Title: Mus musculus Golga1, Golgin subfamily A member 1

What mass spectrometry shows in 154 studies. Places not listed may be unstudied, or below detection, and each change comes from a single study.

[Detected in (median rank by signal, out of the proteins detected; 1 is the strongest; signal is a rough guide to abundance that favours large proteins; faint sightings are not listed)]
• primary neurons; rank 990 of 9200 (1 study)
• intestinal crypts; rank 740 of 4100 (1 study)
• MIN6 cells; rank 1300 of 5600 (2 studies, 620 to 2000)
• Paneth cells (Mus musculus with Salmonella enterica); rank 1300 of 4600 (1 study)
• Paneth cells; rank 1300 of 4600 (1 study)
• colon epithelial cells; rank 1600 of 6800 (3 studies, 990 to 2900)
• round spermatids; rank 1500 of 6100 (2 studies, 980 to 2100)
• cortical astrocytes; rank 1600 of 6500 (1 study)
• B16-F10 cells; rank 2000 of 7400 (1 study)
• pancreas; rank 2100 of 7000 (3 studies, 1500 to 2500)
• ML-1 cells; rank 2200 of 7000 (1 study)
• colon epithelium (Mus musculus with Citrobacter rodentium); rank 2200 of 6300 (1 study)
• intestine; rank 2500 of 7600 (3 studies, 2100 to 4000)
• testis; rank 2100 of 5500 (4 studies, 1600 to 2700)
• E0771 cells; rank 2300 of 6000 (1 study)
• hippocampus; rank 2200 of 5000 (7 studies, 900 to 3600)
• fibroblasts; rank 2800 of 7900 (1 study)
• astrocytes; rank 2600 of 6200 (1 study)
• cerebellum; rank 2600 of 6300 (2 studies, 2100 to 3100)
• mIMCD-3 cells; rank 2300 of 5100 (2 studies, 2000 to 2600)
• hepatoma cells; rank 3100 of 8600 (1 study)
• dorsal root ganglion; rank 2900 of 7900 (3 studies, 1200 to 3000)
• soleus muscle; rank 2300 of 4800 (1 study)
• cortical neurons; rank 2600 of 6000 (3 studies, 2600 to 4200)
• retina; rank 2700 of 6100 (5 studies, 1800 to 3700)
• glomeruli; rank 3400 of 9700 (1 study)
• pancreatic cancer cells; rank 2900 of 7100 (1 study)
• embryo head; rank 3000 of 7400 (1 study)
• C2C12 cells; rank 3000 of 7200 (1 study)
• heart left ventricle; rank 2600 of 5100 (1 study)
• spermatocytes; rank 3100 of 7000 (1 study)
• left ventricle; rank 2600 of 5100 (2 studies, 2000 to 3300)
• ovary; rank 2900 of 5900 (1 study)
• tenocytes; rank 3000 of 6200 (1 study)
• small intestine; rank 2800 of 5200 (1 study)
• cortical neurons (Mus musculus with West Nile virus); rank 2800 of 4800 (1 study)
• striatum; rank 3400 of 7200 (4 studies, 2300 to 4500)
• hippocampal neurons; rank 3600 of 8000 (1 study)
• kidney medullary cells; rank 2600 of 4200 (1 study)
• kidney; rank 3500 of 7400 (6 studies, 1300 to 5000)
• pancreatic islets; rank 3600 of 7200 (4 studies, 3200 to 5700)
• glomerulus; rank 3400 of 6300 (3 studies, 3200 to 4700)
• sublingual gland; rank 2600 of 3900 (1 study)
• hepatocytes; rank 3500 of 6600 (3 studies, 2000 to 3900)
• heart; rank 3200 of 5400 (4 studies, 2300 to 4600)
• bone marrow-derived macrophages; rank 3900 of 7800 (1 study)
• thalamus; rank 4200 of 8800 (1 study)
• skeletal muscle; rank 3600 of 6500 (3 studies, 2300 to 3700)
• liver; rank 3700 of 6500 (22 studies, middle half 2700 to 4200)
• large intestine; rank 3900 of 7300 (1 study)
• lung fibroblasts; rank 3900 of 7100 (1 study)
• midbrain; rank 3300 of 5100 (1 study)
• iKras PDAC cells; rank 3300 of 5100 (1 study)
• NIH-3T3 cells; rank 3900 of 6800 (2 studies, 3500 to 4200)
• spinal cord stem cell cultures; rank 3300 of 4900 (1 study)
• lung; rank 3900 of 6400 (6 studies, 1800 to 5900)
• diaphragm; rank 3800 of 6100 (1 study)
• small cell lung cancer cells; rank 3700 of 5700 (1 study)
• embryonic fibroblasts; rank 4100 of 6900 (12 studies, middle half 3600 to 4500)
• spermatogonia; rank 4200 of 7300 (1 study)
• intestinal epithelial cells; rank 4200 of 7300 (1 study)
• brain; rank 4300 of 7500 (8 studies, middle half 3600 to 4600)
• Th2 cells; rank 4300 of 7200 (1 study)
• colon; rank 4800 of 8800 (3 studies, 2600 to 6200)
• brown adipose tissue; rank 4500 of 7900 (1 study)
• stomach; rank 4500 of 7700 (3 studies, 4100 to 4700)
• left atrium; rank 3800 of 5500 (1 study)
• prefrontal cortex; rank 4200 of 6400 (1 study)
• spleen; rank 4500 of 7600 (2 studies, 3400 to 5700)
• visceral adipose tissue; rank 4900 of 8700 (1 study)
• cerebral cortex; rank 4300 of 6700 (4 studies, 3900 to 4900)
• mini-oocytes; rank 4100 of 6000 (1 study)
• paw skin; rank 4400 of 6900 (2 studies, 4200 to 4600)
• liver sinusoidal endothelial cells; rank 4300 of 6500 (1 study)
• subcutaneous adipose tissue; rank 5000 of 8700 (1 study)
• podocytes; rank 4700 of 7400 (1 study)
• kidney tubules; rank 4400 of 6600 (1 study)
• MutuDC cells; rank 4500 of 6400 (1 study)
• muscle stem cells; rank 4600 of 6900 (1 study)
• kidney glomerulus; rank 5300 of 8800 (1 study)
• BV-2 cells; rank 5300 of 8100 (1 study)
• Hepa 1-6 cells; rank 5200 of 7800 (1 study)

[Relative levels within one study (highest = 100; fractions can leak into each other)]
• dorsal root ganglion 100, paw skin 54, dorsal spinal cord 29, sciatic nerve 19

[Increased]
• LPS and IL-4 (24 h) vs naive — CD19+ B cells sorted from lymph nodes of adult C57BL/6 mice — 1.7-fold (n=3)
• differentiated enterocyte-like state (Wnt inhibition with IWP-2) vs crypt-like state (Wnt stimulation with CHIR99021) — mini-gut organoids grown from mouse Lgr5+ intestinal stem cells in Matrigel — 2.5-fold (n=3)
• differentiated (Wnt inhibition, IWP-2) vs crypt-like (Wnt stimulation, CHIR99021) — mini-gut organoids grown in Matrigel from mouse Lgr5+ intestinal stem cells — 2.4-fold (n=3)
• Slc33a1 knockout with empty vector vs Slc33a1 cDNA add-back — Slc33a1 knockout KPK mouse lung cancer cells — 1.4-fold (n=3)
• tirapazamine-resistant subline (kept in 5 µM tirapazamine) vs parental line — mouse MH22a hepatoma cells — 1.5-fold (n=3)

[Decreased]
• medium from Atg7 knockout adipocytes vs medium from wild type adipocytes, both on high-fat diet — medium conditioned for 24 h by gonadal white adipose tissue adipocytes from high-fat-diet-fed mice — 3.8-fold (n=4)
• IgE, IL-4 and IL-33 vs untreated — cultured primary mouse mast cells — 1.6-fold (n=4)

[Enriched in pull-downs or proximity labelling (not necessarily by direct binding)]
• Advillin-Cre TurboID vs Cre-negative control, both given biotin water — streptavidin pull-downs from L3-L5 dorsal root ganglia of adult mice fed biotin water — 8.8-fold (n=8)

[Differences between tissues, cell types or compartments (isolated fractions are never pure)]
• distal vs proximal colon epithelium — Mus musculus — quantified only in proximal colon (n=4)
• dorsal spinal cord vs dorsal root ganglia — Mus musculus — 3.4-fold lower (n=6)
• kidney vs brain — Mus musculus — 1.4-fold higher (n=2)

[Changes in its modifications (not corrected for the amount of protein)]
• S36 phosphorylation (Q9CW79): TNF vs untreated, both unstimulated — mouse 3T3-L1 adipocytes differentiated in culture — 2.7-fold higher (n=4)
• S47 phosphorylation (Q9CW79): antimycin A vs untreated, both unstimulated — mouse 3T3-L1 adipocytes differentiated in culture — 6.6-fold lower (n=4)
• S751 phosphorylation (Q9CW79): antimycin A vs untreated, both insulin-stimulated — mouse 3T3-L1 adipocytes differentiated in culture — 13-fold higher (n=4)
• Y589 phosphotyrosine (Q9CW79): Fgfr2 lacking exon 18 vs full-length Fgfr2 — mouse NMuMG mammary epithelial cells stably expressing the indicated construct — 2.8-fold lower (n=3)
• Y77 phosphotyrosine (Q9CW79): Fgfr2 lacking exon 18 vs full-length Fgfr2 — mouse NMuMG mammary epithelial cells stably expressing the indicated construct — 2-fold lower (n=3)